# ORC3, Origin recognition complex subunit 3, Saccharomyces cerevisiae

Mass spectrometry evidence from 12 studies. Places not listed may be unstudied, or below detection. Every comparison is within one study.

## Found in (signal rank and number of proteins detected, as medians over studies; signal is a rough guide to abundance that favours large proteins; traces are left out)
cultured cells — no. 2300 of 4100 (8 studies, middle half 1900 to 2800)

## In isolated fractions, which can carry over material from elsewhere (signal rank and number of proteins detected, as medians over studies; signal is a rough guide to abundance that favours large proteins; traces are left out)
cultured cells, chromatin — no. 320 of 4600 (1 study)

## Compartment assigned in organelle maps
nucleus — yeast cells

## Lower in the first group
tunicamycin (4 h) vs untreated [wild-type Saccharomyces cerevisiae cells grown in SCD medium]: 2x (n=4)
Zeocin vs untreated, in wild-type cells [chromatin fraction of alpha-factor G1-arrested Saccharomyces cerevisiae cells]: 1.7x (n=3)